Zinc finger CCCH-type antiviral protein 1 (ZC3HAV1), Homo sapiens (entries 1 to 267 of 1071)

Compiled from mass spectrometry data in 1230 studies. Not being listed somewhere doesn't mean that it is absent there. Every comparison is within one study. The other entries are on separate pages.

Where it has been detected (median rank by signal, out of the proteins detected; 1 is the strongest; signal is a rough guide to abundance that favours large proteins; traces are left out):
fibroblasts (Homo sapiens with Human betaherpesvirus 5)	#250 of 6900 (1 study)
A549-hACE2 cells (Homo sapiens with Severe acute respiratory syndrome coronavirus 2)	#340 of 6700 (1 study)
SCC13 cells	#280 of 4400 (1 study)
A549-hACE2 cells	#340 of 6700 (1 study)
RD cells (Homo sapiens with Enterovirus A71)	#230 of 2600 (1 study)
urothelial tumoroids	#290 of 3800 (1 study)
ovarian clear cell carcinoma cells	#400 of 6100 (1 study)
HCCLM3 cells	#390 of 5800 (1 study)
KBM-7 cells	#450 of 7500 (1 study)
urothelial tumor cells	#340 of 3700 (1 study)
UT-7 cells	#430 of 5900 (1 study)
naive pluripotent stem cells	#380 of 4300 (1 study)
bone marrow mesenchymal stem cells	#480 of 7100 (1 study)
CuFi-5 cells	#360 of 3700 (1 study)
CHME3 cells	#370 of 3800 (1 study)
RC-K8 cells	#550 of 7800 (1 study)
A549 cells (Homo sapiens with Influenza B virus)	#450 of 5300 (1 study)
CD4+CCR6+ T cells	#460 of 5000 (1 study)
giant cell tumor of bone cells	#560 of 7000 (1 study)
MEL202 R625G-DEG cells	#610 of 7900 (1 study)
A549 cells (Homo sapiens with Human adenovirus C serotype 5)	#520 of 5600 (1 study)
NALM-6 cells	#630 of 8100 (1 study)
Huh7 cells (Homo sapiens with MERS coronavirus)	#590 of 6900 (1 study)
HEK293T cells (Homo sapiens with Human immunodeficiency virus 1)	#200 of 800 (1 study)
OCI-Ly1 cells	#640 of 7900 (1 study)
HEK293T cells (Homo sapiens with Human immunodeficiency virus 2)	#210 of 820 (1 study)
tumor pericytes	#540 of 5600 (1 study)
prostate tumor orthograft (Homo sapiens with Mus musculus)	#400 of 3000 (1 study)
SU.86.86 cells	#660 of 7900 (1 study)
A549 cells (Homo sapiens with Influenza A virus)	#690 of 8600 (3 studies, 560 to 780)
OCI-AML5 cells	#580 of 5900 (1 study)
JJN-3 cells	#700 of 8400 (1 study)
memory T cells	#570 of 5500 (1 study)
Flp-In T-REx 293 cells	#710 of 8300 (1 study)
osteosarcoma cells	#660 of 7100 (1 study)
LNCaP AI cells	#640 of 6700 (1 study)
osteoblasts	#670 of 7100 (1 study)
HK-2 cells (Homo sapiens with Severe acute respiratory syndrome coronavirus 2)	#520 of 4300 (1 study)
Huh7 cells (Homo sapiens with Severe acute respiratory syndrome coronavirus 2)	#610 of 5900 (2 studies, 280 to 930)
MCF7-TR cells	#440 of 3100 (1 study)
RS4;11 cells	#610 of 5800 (1 study)
endothelial cells	#540 of 4300 (1 study)
LM3 cells	#600 of 5300 (1 study)
THP-1 cells (Homo sapiens with Semliki Forest virus)	#580 of 4900 (1 study)
SD-1 cells	#620 of 5700 (1 study)
MM6 cells	#640 of 5900 (1 study)
lymphoma cell lines	#800 of 9100 (1 study)
1321N1 cells	#870 of 11000 (1 study)
A-498 cells	#610 of 5300 (2 studies, 580 to 650)
SET-2 cells	#650 of 5900 (1 study)
KG-1 cells	#660 of 6000 (1 study)
Mono-Mac-6 cells	#660 of 6000 (1 study)
SKM-1 cells	#660 of 6000 (1 study)
NCI-H1568 cells	#730 of 7200 (1 study)
TIG-3 cells	#710 of 6700 (1 study)
naive T cells	#650 of 5400 (1 study)
MD55A3 cells	#780 of 7700 (1 study)
EOL-1 cells	#680 of 5900 (1 study)
GAMG cells	#760 of 7000 (2 studies, 740 to 770)
T-ALL cells	#790 of 7500 (1 study)
mesenchymal stem cells	#720 of 6300 (3 studies, 630 to 1800)
SUIT-2.028 cells	#380 of 1700 (1 study)
MOLT-4 cells	#700 of 5600 (2 studies, 360 to 1000)
HEL92.1.7 cells	#710 of 5800 (1 study)
SNU-423 cells	#760 of 6600 (1 study)
NB4 cells	#660 of 4900 (2 studies, 600 to 720)
cervical squamous cell carcinoma cells	#750 of 6300 (1 study)
T2 cells	#650 of 4700 (1 study)
tumor	#750 of 6200 (1 study)
TEX cells	#780 of 6800 (1 study)
NCI-H929 cells	#880 of 8500 (1 study)
pericytes	#770 of 6500 (1 study)
LS180 cells	#1000 of 11000 (1 study)
SCaBER cells	#710 of 5400 (1 study)
kidney tubular epithelial cells	#940 of 9200 (1 study)
A549 cells	#780 of 6200 (27 studies, middle half 600 to 1200)
RD cells	#870 of 7700 (2 studies, 820 to 920)
SIG-M5 cells	#760 of 5800 (1 study)
CD34+ hematopoietic stem/progenitor cells	#830 of 7000 (1 study)
CD4+ T cells	#720 of 5200 (4 studies, 380 to 760)
1BR3-hTERT cells	#860 of 7400 (1 study)
D283 Med cells	#990 of 9600 (1 study)
aortic smooth muscle cells	#730 of 5300 (1 study)
pleura	#750 of 5500 (1 study)
ML-2 cells	#780 of 5800 (1 study)
ME-1 cells	#780 of 5800 (1 study)
LS1034 cells	#910 of 7900 (1 study)
HL-60 cells	#720 of 4800 (4 studies, 390 to 1100)
THP-1 cells (Homo sapiens with Mycobacterium marinum)	#570 of 3100 (1 study)
mesangial cells	#860 of 6800 (1 study)
PL-21 cells	#790 of 5700 (1 study)
BJ-5ta cells	#840 of 6400 (1 study)
embryoid bodies	#890 of 7200 (1 study)
meibomian gland carcinoma cells	#640 of 3800 (1 study)
451Lu cells	#660 of 4000 (1 study)
HFFF-TERT fibroblasts (Homo sapiens with human cytomegalovirus)	#800 of 5800 (1 study)
HFFF2 cells	#870 of 6700 (1 study)
SNU-C5 cells (Homo sapiens with Escherichia coli)	#1000 of 9100 (1 study)
PLB-985 cells	#820 of 5900 (1 study)
Huh7 cells (Homo sapiens with SARS coronavirus)	#860 of 6500 (1 study)
KMS-34 cells	#730 of 4700 (1 study)
DKFZ-BT66 cells	#820 of 5700 (1 study)
Huh1 cells	#830 of 5900 (2 studies, 380 to 1300)
N/TERT-1 keratinocytes	#900 of 6900 (1 study)
MCF7 and T47D cells	#940 of 7400 (1 study)
HCA2 fibroblasts	#480 of 2000 (1 study)
293T cells (Homo sapiens with Severe acute respiratory syndrome coronavirus 2)	#950 of 7600 (1 study)
BT-549 cells	#840 of 5900 (4 studies, 780 to 1800)
LM2 cells	#940 of 7400 (1 study)
hTERT RPE-1 cells	#930 of 7100 (3 studies, 750 to 1400)
Hep3B2.1-7 cells	#900 of 6600 (1 study)
KG-1a cells	#860 of 6000 (1 study)
tonsil	#790 of 5000 (1 study)
HFFF2 cells (Homo sapiens with Human betaherpesvirus 5)	#930 of 6800 (1 study)
SK-MEL-28 cells	#940 of 7000 (2 studies, 750 to 1100)
WM-266-4 cells	#560 of 2500 (1 study)
SNU-C5 cells	#1000 of 8000 (1 study)
OKF6/TERT1 cells	#730 of 4100 (1 study)
activated CD4+ T cells	#680 of 3400 (1 study)
Ishikawa cells	#850 of 5400 (2 studies, 580 to 1100)
lymphoblastoid cells	#700 of 3600 (2 studies, 660 to 750)
GP2d cells	#920 of 6200 (1 study)
T cells	#730 of 3900 (6 studies, 570 to 1000)
trophectoderm-like cells	#1100 of 8600 (1 study)
glioblastoma cells	#950 of 6400 (5 studies, 660 to 1500)
UM-UC-3 cells	#770 of 4100 (2 studies, 730 to 800)
fibroblasts (Homo sapiens with Murine respirovirus)	#1000 of 7300 (1 study)
U1 cells (Homo sapiens with Human immunodeficiency virus 1)	#970 of 6400 (1 study)
pericytes (Homo sapiens with Human immunodeficiency virus 1 with Severe acute respiratory syndrome coronavirus 2)	#980 of 6500 (1 study)
bladder cancer cell lines	#850 of 4900 (1 study)
U937 cells	#900 of 5400 (6 studies, 600 to 2400)
Jurkat cells	#950 of 5900 (18 studies, middle half 760 to 1100)
spleen	#700 of 3200 (1 study)
HUVEC-CS cells	#950 of 5900 (1 study)
DKFZ-BT40 cells	#940 of 5600 (1 study)
kidney tubules	#880 of 5000 (1 study)
pericytes (Homo sapiens with Severe acute respiratory syndrome coronavirus 2)	#1000 of 6500 (1 study)
DAOY cells	#970 of 5900 (2 studies, 440 to 1500)
H1944 cells	#650 of 2700 (1 study)
KM12L4a cells	#950 of 5600 (1 study)
Hs 578T cells	#950 of 5600 (2 studies, 770 to 1100)
bone marrow plasma cells	#900 of 4900 (2 studies, 630 to 1200)
CHP-212 cells	#560 of 1900 (1 study)
B-ALL cells	#540 of 1800 (1 study)
U251 cells	#950 of 5400 (3 studies, 940 to 1100)
keratinocytes	#840 of 4200 (4 studies, 390 to 2100)
liver sinusoidal endothelial cells	#1100 of 6800 (1 study)
JeKo-1 cells	#970 of 5500 (1 study)
CD4+ CAR-T cells	#940 of 5100 (1 study)
NCH82 cells	#670 of 2600 (1 study)
HBEC3-KT cells	#900 of 4600 (1 study)
B cells	#880 of 4400 (2 studies, 570 to 1200)
SK-N-SH cells (Homo sapiens with Japanese encephalitis virus)	#750 of 3200 (1 study)
NT2-D1 cells	#930 of 4800 (1 study)
cultured cancer cells	#1200 of 8300 (1 study)
SUM159PT cells	#1000 of 5600 (6 studies, 590 to 2100)
NB1 cells	#1200 of 8300 (2 studies, 470 to 2000)
peripheral blood mononuclear cells	#1100 of 5900 (5 studies, 640 to 1700)
urothelial cells (Homo sapiens with BK polyomavirus)	#1200 of 7500 (1 study)
CD3+ T cells	#760 of 3100 (1 study)
SW480 and SW620 cells	#840 of 3700 (1 study)
HBLAK cells	#680 of 2400 (1 study)
THP-1 cells	#920 of 4400 (20 studies, middle half 790 to 1300)
podocytes	#750 of 2900 (1 study)
LNCaP cells	#980 of 5000 (8 studies, middle half 920 to 1400)
PANC-1 and stellate cell co-culture	#650 of 2200 (1 study)
cultured breast cell line	#1200 of 6900 (1 study)
HFF-1 cells (Homo sapiens with Human betaherpesvirus 5)	#990 of 5100 (1 study)
Ewing sarcoma cells	#1200 of 7300 (1 study)
RKO cells	#1000 of 5200 (9 studies, middle half 740 to 1100)
induced regulatory T cells	#830 of 3500 (1 study)
GSC456 glioblastoma stem cells	#1200 of 7000 (1 study)
A1847 cells	#940 of 4400 (1 study)
A431/CCKBR cells	#840 of 3500 (1 study)
SK-N-SH cells (Homo sapiens with West Nile virus)	#800 of 3200 (1 study)
RH36 cells	#920 of 4300 (1 study)
blood	#830 of 3400 (1 study)
NCI-H1975 cells	#1100 of 5500 (2 studies, 840 to 1300)
Panc 10.05 cells	#1100 of 5500 (1 study)
trophectoderm stem cells	#780 of 3000 (1 study)
SW1710 cells	#720 of 2500 (1 study)
conventional CD4+ T cells	#790 of 3000 (1 study)
HaCaT cells (Homo sapiens with Human alphaherpesvirus 1)	#1100 of 5800 (1 study)
granulosa cells	#920 of 4000 (4 studies, 670 to 1500)
renal proximal tubular epithelial cells (Homo sapiens with BK polyomavirus)	#1300 of 7500 (1 study)
BxPC-3 cells	#840 of 3300 (3 studies, 770 to 850)
kidney cortex	#870 of 3600 (2 studies, 430 to 1300)
MDA-MB-468 cells	#1100 of 5600 (5 studies, 420 to 2500)
neuroblastoma cells	#910 of 3800 (1 study)
CD8+ CAR-T cells	#1200 of 6400 (1 study)
HPNE cells	#1000 of 4900 (1 study)
HFFF-TERT fibroblasts (Homo sapiens with Human betaherpesvirus 5)	#1200 of 7000 (2 studies, 650 to 1800)
Burkitt lymphoma tumor	#1000 of 4900 (1 study)
KYSE-270 cells	#1300 of 8300 (1 study)
Kasumi-1 cells	#1000 of 4500 (3 studies, 750 to 1800)
OVCAR-8 cells	#1200 of 6000 (3 studies, 630 to 1700)
embryonic stem cells	#1300 of 7100 (6 studies, 740 to 2300)
gastric cancer cell lines	#1300 of 7500 (1 study)
renal proximal tubular epithelial cells	#1300 of 7500 (1 study)
K562 cells	#1200 of 5900 (24 studies, middle half 820 to 1500)
N/TERT keratinocytes	#1000 of 4700 (1 study)
Calu-3 cells (Homo sapiens with Severe acute respiratory syndrome coronavirus 2)	#1300 of 7400 (4 studies, 980 to 2600)
A549 cells (Homo sapiens with Severe acute respiratory syndrome coronavirus 2)	#970 of 4100 (4 studies, 580 to 1200)
A549-ACE2 cells (Homo sapiens with Severe acute respiratory syndrome coronavirus 2)	#1200 of 5700 (3 studies, 520 to 1400)
SEM cells	#1400 of 8100 (1 study)
brain microvascular endothelial cells	#1100 of 4900 (5 studies, 1000 to 1400)
Caki-2 cells	#880 of 3300 (1 study)
A549-ACE2 cells	#1200 of 5700 (3 studies, 560 to 1300)
LP-1 cells	#1400 of 8100 (1 study)
synovial fibroblasts	#1200 of 6000 (1 study)
iPSC-derived cardiac cells	#1300 of 6800 (1 study)
Calu-3 cells	#1300 of 7400 (2 studies, 1000 to 1600)
VM-Cub-1 cells	#760 of 2400 (1 study)
mammary epithelial and breast cancer cell lines	#1000 of 4300 (1 study)
peripheral blood leukocytes	#990 of 4100 (1 study)
T24 cells	#1000 of 4400 (4 studies, 990 to 1700)
T-REx-293 cells	#1300 of 7100 (2 studies, 1100 to 1500)
small airway	#800 of 2600 (1 study)
pancreatic neuroendocrine neoplasm	#1300 of 7000 (1 study)
SW1990 cells	#1300 of 7000 (1 study)
MM.1S cells	#1200 of 5400 (7 studies, 560 to 1700)
AGS cells	#1100 of 5300 (3 studies, 1100 to 1200)
acute myeloid leukemia cells	#1000 of 4300 (1 study)
ECRF24 cells	#910 of 3300 (1 study)
SK-N-SH cells (Homo sapiens with Severe acute respiratory syndrome coronavirus 2)	#1100 of 4600 (1 study)
cancer cell lines	#1300 of 6900 (2 studies, 1200 to 1500)
Flp-In 293 cells	#1400 of 7700 (1 study)
OCI cells	#850 of 2900 (1 study)
intestine	#770 of 2400 (2 studies, 550 to 1000)
MOLT-16 cells	#920 of 3400 (1 study)
SW620 cells	#1100 of 5000 (6 studies, 820 to 2000)
placenta barrier model	#1300 of 7000 (1 study)
regulatory T cells	#890 of 3100 (1 study)
fibroblasts	#1200 of 5700 (6 studies, 680 to 2900)
MOLM-13 cells	#1100 of 4800 (4 studies, 720 to 1500)
bronchial epithelial cells (Homo sapiens with Severe acute respiratory syndrome-related coronavirus)	#1200 of 5400 (1 study)
valve interstitial cells	#1400 of 7600 (1 study)
pancreatic cancer cells	#1300 of 6300 (3 studies, 1100 to 1400)
WM239A cells	#1400 of 7200 (1 study)
urothelial cells	#1400 of 7500 (1 study)
Ramos cells	#1100 of 4500 (5 studies, 360 to 1300)
THP-1 macrophages	#1100 of 4800 (8 studies, middle half 1100 to 1400)
bronchial epithelial cells (Homo sapiens with Severe acute respiratory syndrome coronavirus 2)	#1200 of 5400 (1 study)
Patu-T cells	#860 of 2800 (1 study)
PSN1 cells	#1500 of 8900 (1 study)
143B cells	#1100 of 4500 (1 study)
oral squamous cell carcinoma tissue	#680 of 1700 (1 study)
induced pluripotent stem cells	#1400 of 7000 (20 studies, middle half 1000 to 1700)
H4 neuroglioma cells	#970 of 3500 (1 study)
bone marrow reticulocytes	#690 of 1700 (1 study)
cholangiocytes	#1400 of 7500 (1 study)
HEK293T cells (Homo sapiens with Severe acute respiratory syndrome coronavirus 2)	#1200 of 5200 (1 study)
TT cells	#1500 of 8100 (1 study)
ALL-SIL cells	#950 of 3300 (1 study)
dermal microvascular endothelial cells	#1400 of 6700 (2 studies, 1100 to 1600)
hESC-derived organoids	#1400 of 7200 (1 study)
low-grade serous ovarian carcinoma cell lines	#1200 of 5500 (1 study)
SK-N-BE(2) cells (Homo sapiens with Human alphaherpesvirus 3)	#1200 of 5600 (1 study)
LOUCY cells	#1000 of 3600 (1 study)
HPAC cells	#1100 of 4300 (2 studies, 910 to 1300)
colon goblet cells	#1400 of 6800 (1 study)
293T cells	#1200 of 5400 (2 studies, 950 to 1500)
K029A cells	#1400 of 6600 (1 study)
pancreatic tumor	#1500 of 7600 (3 studies, 1300 to 1800)
C-28/I2 cells	#1000 of 3800 (1 study)
ACHN cells	#990 of 3400 (1 study)
honeycomb cyst airway	#1000 of 3500 (1 study)